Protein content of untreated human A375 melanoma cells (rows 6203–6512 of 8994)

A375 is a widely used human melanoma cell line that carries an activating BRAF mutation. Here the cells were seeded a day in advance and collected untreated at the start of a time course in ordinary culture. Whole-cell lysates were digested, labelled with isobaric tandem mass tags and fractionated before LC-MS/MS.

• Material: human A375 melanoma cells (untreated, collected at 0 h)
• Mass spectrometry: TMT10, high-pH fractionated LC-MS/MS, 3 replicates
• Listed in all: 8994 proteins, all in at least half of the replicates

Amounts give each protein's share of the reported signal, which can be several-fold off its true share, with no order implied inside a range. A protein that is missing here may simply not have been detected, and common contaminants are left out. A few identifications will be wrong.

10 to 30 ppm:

| Gene | Protein name |
| --- | --- |
| AADAT | Kynurenine/alpha-aminoadipate aminotransferase, mitochondrial |
| AMOT | Angiomotin |
| ANKH | Mineralization regulator ANKH |
| ASB9 | Ankyrin repeat and SOCS box protein 9 |
| BACC1 | BPTF-associated chromatin complex component 1 |
| BAK1 | Bcl-2 homologous antagonist/killer |
| BCKDHB | 2-oxoisovalerate dehydrogenase subunit beta, mitochondrial |
| BNIP2 | BCL2/adenovirus E1B 19 kDa protein-interacting protein 2 |
| CCDC144CP/CCDC144BP | Putative coiled-coil domain-containing protein 144C |
| CIC | Protein capicua homolog |
| CNTRL | Centriolin |
| ERICH1 | Glutamate-rich protein 1 |
| FASTKD3 | FAST kinase domain-containing protein 3, mitochondrial |
| FKBPL | FK506-binding protein-like |
| GNAQ | Guanine nucleotide-binding protein G(q) subunit alpha |
| GNG2 | Guanine nucleotide-binding protein G(I)/G(S)/G(O) subunit gamma-2 |
| HDHD3 | Haloacid dehalogenase-like hydrolase domain-containing protein 3 |
| LRCH2 | Leucine-rich repeat and calponin homology domain-containing protein 2 |
| LY6K | Lymphocyte antigen 6K |
| MED11 | Mediator of RNA polymerase II transcription subunit 11 |
| MIF4GD | MIF4G domain-containing protein |
| MLLT10 | Protein AF-10 |
| PPT2 | Lysosomal thioesterase PPT2 |
| PRDM10 | PR domain zinc finger protein 10 |
| RBFA | Putative ribosome-binding factor A, mitochondrial |
| RC3H2 | Roquin-2 |
| RILPL1 | RILP-like protein 1 |
| RNF10 | E3 ubiquitin-protein ligase RNF10 |
| SFXN2 | Sideroflexin-2 |
| SLC1A3 | Excitatory amino acid transporter 1 |
| SLC25A10 | Mitochondrial dicarboxylate carrier |
| SLC29A1 | Equilibrative nucleoside transporter 1 |
| SLC5A6 | Sodium-dependent multivitamin transporter |
| SMYD4 | Protein-lysine N-methyltransferase SMYD4 |
| SREK1IP1 | Protein SREK1IP1 |
| SUMF1 | Formylglycine-generating enzyme |
| TMEM9 | Proton-transporting V-type ATPase complex assembly regulator TMEM9 |
| TRIM3 | Tripartite motif-containing protein 3 |
| TTC33 | Tetratricopeptide repeat protein 33 |
| VGF | Neurosecretory protein VGF |
| ZDHHC13 | Palmitoyltransferase ZDHHC13 |

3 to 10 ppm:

| Gene | Protein name |
| --- | --- |
| AAMDC | Mth938 domain-containing protein |
| ADPRH | ADP-ribosylhydrolase ARH1 |
| AGPAT2 | 1-acyl-sn-glycerol-3-phosphate acyltransferase beta |
| AJUBA | LIM domain-containing protein ajuba |
| ALDH1A2 | Retinal dehydrogenase 2 |
| ALKBH4 | Alpha-ketoglutarate-dependent dioxygenase alkB homolog 4 |
| ANKRD13A | Ankyrin repeat domain-containing protein 13A |
| ANTXR1 | Anthrax toxin receptor 1 |
| APPBP2 | Amyloid protein-binding protein 2 |
| ARG2 | Arginase-2, mitochondrial |
| ARHGEF28 | Rho guanine nucleotide exchange factor 28 |
| ARID4A | AT-rich interactive domain-containing protein 4A |
| ARSB | Arylsulfatase B |
| ATG12 | Ubiquitin-like protein ATG12 |
| ATP11A | Phospholipid-transporting ATPase IH |
| BLOC1S3 | Biogenesis of lysosome-related organelles complex 1 subunit 3 |
| BOD1 | Biorientation of chromosomes in cell division protein 1 |
| BORCS7 | BLOC-1-related complex subunit 7 |
| BRMS1L | Breast cancer metastasis-suppressor 1-like protein |
| C18orf32 | UPF0729 protein C18orf32 |
| C1GALT1C1 | C1GALT1-specific chaperone 1 |
| C2orf69 | Mitochondrial protein C2orf69 |
| C9orf40 | Uncharacterized protein C9orf40 |
| CAMLG | Guided entry of tail-anchored proteins factor CAMLG |
| CCDC117 | Coiled-coil domain-containing protein 117 |
| CCDC138 | Coiled-coil domain-containing protein 138 |
| CCDC14 | Coiled-coil domain-containing protein 14 |
| CCDC85B | Coiled-coil domain-containing protein 85B |
| CCDC85C | Coiled-coil domain-containing protein 85C |
| CCNDBP1 | Cyclin-D1-binding protein 1 |
| CCNT2 | Cyclin-T2 |
| CD58 | Lymphocyte function-associated antigen 3 |
| CDC26 | Anaphase-promoting complex subunit CDC26 |
| CDK10 | Cyclin-dependent kinase 10 |
| CDKN2AIPNL | CDKN2AIP N-terminal-like protein |
| CDKN3 | Cyclin-dependent kinase inhibitor 3 |
| CDR2 | Cerebellar degeneration-related protein 2 |
| CEBPB | CCAAT/enhancer-binding protein beta |
| CENPI | Centromere protein I |
| CENPK | Centromere protein K |
| CENPT | Centromere protein T |
| CEP152 | Centrosomal protein of 152 kDa |
| CHPF2 | Chondroitin sulfate glucuronyltransferase |
| CHTF8 | Chromosome transmission fidelity protein 8 homolog |
| CIAO2B | Cytosolic iron-sulfur assembly component 2B |
| COL9A3 | Collagen alpha-3(IX) chain |
| CRTC1 | CREB-regulated transcription coactivator 1 |
| CSPP1 | Centrosome and spindle pole-associated protein 1 |
| CST3 | Cystatin-C |
| CXADR | Coxsackievirus and adenovirus receptor |
| CYLD | Ubiquitin carboxyl-terminal hydrolase CYLD |
| CYTH2 | Cytohesin-2 |
| DAB2IP | Disabled homolog 2-interacting protein |
| DCAF11 | DDB1- and CUL4-associated factor 11 |
| DCAF12 | DDB1- and CUL4-associated factor 12 |
| DCAKD | Dephospho-CoA kinase domain-containing protein |
| DDHD2 | Triacylglycerol hydrolase DDHD2 |
| DIXDC1 | Dixin |
| DLG3 | Disks large homolog 3 |
| DMWD | Dystrophia myotonica WD repeat-containing protein |
| DTWD2 | tRNA-uridine aminocarboxypropyltransferase 2 |
| DUSP11 | RNA/RNP complex-1-interacting phosphatase |
| DYNLT3 | Dynein light chain Tctex-type 3 |
| E2F3 | Transcription factor E2F3 |
| EIF2AK3 | Eukaryotic translation initiation factor 2-alpha kinase 3 |
| ENPP4 | Bis(5'-adenosyl)-triphosphatase ENPP4 |
| EPB41L5 | Band 4.1-like protein 5 |
| EPDR1 | Mammalian ependymin-related protein 1 |
| ETV6 | Transcription factor ETV6 |
| EYA4 | Protein phosphatase EYA4 |
| FAM107B | Protein FAM107B |
| FAM168A | Protein FAM168A |
| FAM193A | Protein FAM193A |
| FBXL12 | F-box/LRR-repeat protein 12 |
| FBXL19 | F-box/LRR-repeat protein 19 |
| FBXO45 | F-box/SPRY domain-containing protein 1 |
| FBXO5 | F-box only protein 5 |
| FKBP14 | Peptidyl-prolyl cis-trans isomerase FKBP14 |
| FOXJ3 | Forkhead box protein J3 |
| FRMD3 | FERM domain-containing protein 3 |
| GALT | Galactose-1-phosphate uridylyltransferase |
| GGT7 | Glutathione hydrolase 7 |
| GLUL | Glutamine synthetase |
| GNG7 | Guanine nucleotide-binding protein G(I)/G(S)/G(O) subunit gamma-7 |
| GPC4 | Glypican-4 |
| GPC6 | Glypican-6 |
| GSTT1 | Glutathione S-transferase theta-1 |
| GTPBP3 | 5-taurinomethyluridine-[tRNA] synthase subunit GTPB3, mitochondrial |
| HDAC8 | Histone deacetylase 8 |
| HDDC3 | Guanosine-3',5'-bis(diphosphate) 3'-pyrophosphohydrolase MESH1 |
| HLA-DMB | HLA class II histocompatibility antigen, DM beta chain |
| HPS5 | BLOC-2 complex member HPS5 |
| HSBP1 | Heat shock factor-binding protein 1 |
| HTRA1 | Serine protease HTRA1 |
| HYI | Putative hydroxypyruvate isomerase |
| ICA1 | Islet cell autoantigen 1 |
| ICAM5 | Intercellular adhesion molecule 5 |
| IFFO1 | Non-homologous end joining factor IFFO1 |
| IL1RAP | Interleukin-1 receptor accessory protein |
| ING4 | Inhibitor of growth protein 4 |
| INIP | SOSS complex subunit C |
| ITPR1 | Inositol 1,4,5-trisphosphate-gated calcium channel ITPR1 |
| KAT2B | Histone acetyltransferase KAT2B |
| KAT5 | Histone acetyltransferase KAT5 |
| KBTBD4 | Kelch repeat and BTB domain-containing protein 4 |
| KIF13A | Kinesin-like protein KIF13A |
| KLC3 | Kinesin light chain 3 |
| KLHL20 | Kelch-like protein 20 |
| KMT2B | Histone-lysine N-methyltransferase 2B |
| LIN37 | Protein lin-37 homolog |
| LMF2 | Lipase maturation factor 2 |
| LMTK2 | Serine/threonine-protein kinase LMTK2 |
| LRP6 | Low-density lipoprotein receptor-related protein 6 |
| LRRC20 | Leucine-rich repeat-containing protein 20 |
| LRRC8D | Volume-regulated anion channel subunit LRRC8D |
| LTO1 | Protein LTO1 homolog |
| MANBA | Beta-mannosidase |
| MAPK9 | Mitogen-activated protein kinase 9 |
| MBNL2 | Muscleblind-like protein 2 |
| MCUB | Calcium uniporter regulatory subunit MCUb, mitochondrial |
| MED17 | Mediator of RNA polymerase II transcription subunit 17 |
| MED19 | Mediator of RNA polymerase II transcription subunit 19 |
| MED28 | Mediator of RNA polymerase II transcription subunit 28 |
| MED31 | Mediator of RNA polymerase II transcription subunit 31 |
| MINDY2 | Ubiquitin carboxyl-terminal hydrolase MINDY-2 |
| MKNK1 | MAP kinase-interacting serine/threonine-protein kinase 1 |
| MMP15 | Matrix metalloproteinase-15 |
| MOSPD1 | Motile sperm domain-containing protein 1 |
| MPV17 | Mitochondrial inner membrane protein Mpv17 |
| MRPL33 | Large ribosomal subunit protein bL33m |
| MRPL55 | Large ribosomal subunit protein mL55 |
| MTARC1 | Mitochondrial amidoxime-reducing component 1 |
| MXRA7 | Matrix-remodeling-associated protein 7 |
| MYLK | Myosin light chain kinase, smooth muscle |
| MYO5B | Unconventional myosin-Vb |
| NAT14 | Probable N-acetyltransferase 14 |
| NBDY | Negative regulator of P-body association |
| NCOA4 | Nuclear receptor coactivator 4 |
| NDST1 | Bifunctional heparan sulfate N-deacetylase/N-sulfotransferase 1 |
| NEK1 | Serine/threonine-protein kinase Nek1 |
| NET1 | Neuroepithelial cell-transforming gene 1 protein |
| NPRL3 | GATOR1 complex protein NPRL3 |
| NRGN | Neurogranin |
| OCIAD2 | OCIA domain-containing protein 2 |
| OSTC | Oligosaccharyltransferase complex subunit OSTC |
| PANX1 | Pannexin-1 |
| PCBD1 | Pterin-4-alpha-carbinolamine dehydratase |
| PCDHB16 | Protocadherin beta-16 |
| PDSS1 | All trans-polyprenyl-diphosphate synthase PDSS1 |
| PHF21A | PHD finger protein 21A |
| PHLPP1 | PH domain leucine-rich repeat-containing protein phosphatase 1 |
| PICK1 | PRKCA-binding protein |
| PIK3CD | Phosphatidylinositol 4,5-bisphosphate 3-kinase catalytic subunit delta isoform |
| PKP1 | Plakophilin-1 |
| PLAT | Tissue-type plasminogen activator |
| PLEKHG4 | Puratrophin-1 |
| PLEKHM2 | Pleckstrin homology domain-containing family M member 2 |
| POLR1H | DNA-directed RNA polymerase I subunit RPA12 |
| POLR3K | DNA-directed RNA polymerase III subunit RPC10 |
| POMGNT2 | Protein O-linked-mannose beta-1,4-N-acetylglucosaminyltransferase 2 |
| PPFIA3 | Liprin-alpha-3 |
| PPM1E | Protein phosphatase 1E |
| PPP2R2D | Serine/threonine-protein phosphatase 2A 55 kDa regulatory subunit B delta isoform |
| PRAF2 | PRA1 family protein 2 |
| PRDM2 | PR domain zinc finger protein 2 |
| PRELID3B | PRELI domain containing protein 3B |
| PRIMPOL | DNA-directed primase/polymerase protein |
| PRKAB2 | 5'-AMP-activated protein kinase subunit beta-2 |
| PRKACB | cAMP-dependent protein kinase catalytic subunit beta |
| PRMT6 | Protein arginine N-methyltransferase 6 |
| PROSER2 | Proline and serine-rich protein 2 |
| PRPF40B | Pre-mRNA-processing factor 40 homolog B |
| PRR11 | Proline-rich protein 11 |
| PTOV1 | Prostate tumor-overexpressed gene 1 protein |
| PTPN3 | Tyrosine-protein phosphatase non-receptor type 3 |
| R3HDM4 | R3H domain-containing protein 4 |
| RAB33B | Ras-related protein Rab-33B |
| RBM15B | Putative RNA-binding protein 15B |
| RCCD1 | RCC1 domain-containing protein 1 |
| RCHY1 | RING finger and CHY zinc finger domain-containing protein 1 |
| RELB | Transcription factor RelB |
| RETREG3 | Reticulophagy regulator 3 |
| RIGI | Antiviral innate immune response receptor RIG-I |
| RNASEH2C | Ribonuclease H2 subunit C |
| RNF216 | E3 ubiquitin-protein ligase RNF216 |
| RNF8 | E3 ubiquitin-protein ligase RNF8 |
| RPS6KB2 | Ribosomal protein S6 kinase beta-2 |
| RRAS2 | Ras-related protein R-Ras2 |
| RREB1 | Ras-responsive element-binding protein 1 |
| RSL24D1 | Probable ribosome biogenesis protein RLP24 |
| RTEL1 | Regulator of telomere elongation helicase 1 |
| S100A9 | Protein S100-A9 |
| SCLT1 | Sodium channel and clathrin linker 1 |
| SDHC | Succinate dehydrogenase cytochrome b560 subunit, mitochondrial |
| SEC14L4 | SEC14-like protein 4 |
| SEPSECS | O-phosphoseryl-tRNA(Sec) selenium transferase |
| SH2B1 | SH2B adapter protein 1 |
| SH3D19 | SH3 domain-containing protein 19 |
| SHARPIN | Sharpin |
| SHFL | Shiftless antiviral inhibitor of ribosomal frameshifting protein |
| SHKBP1 | SH3KBP1-binding protein 1 |
| SIK2 | Serine/threonine-protein kinase SIK2 |
| SIKE1 | Suppressor of IKBKE 1 |
| SLC12A9 | Solute carrier family 12 member 9 |
| SLC27A1 | Long-chain fatty acid transport protein 1 |
| SLC35A1 | CMP-sialic acid transporter |
| SLC52A2 | Solute carrier family 52, riboflavin transporter, member 2 |
| SLF1 | SMC5-SMC6 complex localization factor protein 1 |
| SNX15 | Sorting nexin-15 |
| SPATA13 | Spermatogenesis-associated protein 13 |
| SPNS1 | Protein spinster homolog 1 |
| SS18 | Protein SSXT |
| STX16 | Syntaxin-16 |
| STX17 | Syntaxin-17 |
| SUFU | Suppressor of fused homolog |
| SUPT7L | STAGA complex 65 subunit gamma |
| SVIP | Small VCP/p97-interacting protein |
| TADA1 | Transcriptional adapter 1 |
| TADA2B | Transcriptional adapter 2-beta |
| TAF1A | TATA box-binding protein-associated factor RNA polymerase I subunit A |
| TANK | TRAF family member-associated NF-kappa-B activator |
| TFDP1 | Transcription factor Dp-1 |
| TFPI2 | Tissue factor pathway inhibitor 2 |
| TGDS | dTDP-D-glucose 4,6-dehydratase |
| TGFB1I1 | Transforming growth factor beta-1-induced transcript 1 protein |
| TIMM17B | Mitochondrial import inner membrane translocase subunit Tim17-B |
| TIMP2 | Metalloproteinase inhibitor 2 |
| TMEM161A | Transmembrane protein 161A |
| TMEM41A | Transmembrane protein 41A |
| TMEM87B | Transmembrane protein 87B |
| TMPPE | Transmembrane protein with metallophosphoesterase domain |
| TNFAIP8 | Tumor necrosis factor alpha-induced protein 8 |
| TPPP3 | Tubulin polymerization-promoting protein family member 3 |
| TRADD | Tumor necrosis factor receptor type 1-associated DEATH domain protein |
| TRIM13 | E3 ubiquitin-protein ligase TRIM13 |
| TRIM38 | E3 ubiquitin-protein ligase TRIM38 |
| TRMT61B | tRNA (adenine(58)-N(1))-methyltransferase, mitochondrial |
| TSC22D2 | TSC22 domain family protein 2 |
| TSPAN4 | Tetraspanin-4 |
| TSPYL2 | Testis-specific Y-encoded-like protein 2 |
| TTC14 | Tetratricopeptide repeat protein 14 |
| TUBA4A | Tubulin alpha-4A chain |
| TUBGCP6 | Gamma-tubulin complex component 6 |
| TYK2 | Non-receptor tyrosine-protein kinase TYK2 |
| UBE2J1 | Ubiquitin-conjugating enzyme E2 J1 |
| UBOX5 | RING finger protein 37 |
| UCK1 | Uridine-cytidine kinase 1 |
| UGCG | Ceramide glucosyltransferase |
| ULBP3 | UL16-binding protein 3 |
| UNC119 | Protein unc-119 homolog A |
| UNC13B | Protein unc-13 homolog B |
| UQCC6 | Ubiquinol-cytochrome c reductase complex assembly factor 6 |
| USP25 | Ubiquitin carboxyl-terminal hydrolase 25 |
| VAMP8 | Vesicle-associated membrane protein 8 |
| VANGL1 | Vang-like protein 1 |
| VMA12 | Vacuolar ATPase assembly protein VMA12 |
| WASF1 | Actin-binding protein WASF1 |
| WDR59 | GATOR2 complex protein WDR59 |
| WDSUB1 | WD repeat, SAM and U-box domain-containing protein 1 |
| WDTC1 | WD and tetratricopeptide repeats protein 1 |
| YBEY | Endoribonuclease YbeY |
| ZBTB43 | Zinc finger and BTB domain-containing protein 43 |
| ZER1 | Protein zer-1 homolog |
| ZHX2 | Zinc fingers and homeoboxes protein 2 |
| ZKSCAN8 | Zinc finger protein with KRAB and SCAN domains 8 |
| ZNF574 | Zinc finger protein 574 |
| ZNF581 | Zinc finger protein 581 |
| ZNF618 | Zinc finger protein 618 |
| ZNRF2 | E3 ubiquitin-protein ligase ZNRF2 |